Small molecules identified by spectral matching in whole blood from healthy human donors

Whole blood from healthy people was collected as the control group for a study of maple syrup urine disease, an inherited disorder in which branched-chain amino acids cannot be broken down properly. Small molecules were extracted with cold methanol and analysed by reversed-phase liquid chromatography with tandem mass spectrometry in positive and negative ion modes. Compounds were named by matching fragment spectra to reference libraries, so only a small subset of the blood metabolome is represented.

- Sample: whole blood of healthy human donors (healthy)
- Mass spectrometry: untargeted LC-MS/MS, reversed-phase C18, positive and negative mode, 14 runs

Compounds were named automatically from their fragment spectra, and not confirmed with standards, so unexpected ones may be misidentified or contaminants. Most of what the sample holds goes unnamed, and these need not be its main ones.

- Spermidine | identified in 7 of 14 runs
- Glutamine | identified in 4 of 14 runs
- Phosphocholine | identified in 3 of 14 runs

The confidently matched compounds are ordinary constituents of blood: the amino acid glutamine, the polyamine spermidine, which is abundant inside blood cells, and phosphocholine, an intermediate in phosphatidylcholine synthesis. Many major blood metabolites are not detected here, which reflects the limits of library matching rather than their absence from blood. The 14 runs come from only 6 donors, so a compound's run count does not equal the number of people in whom it was found.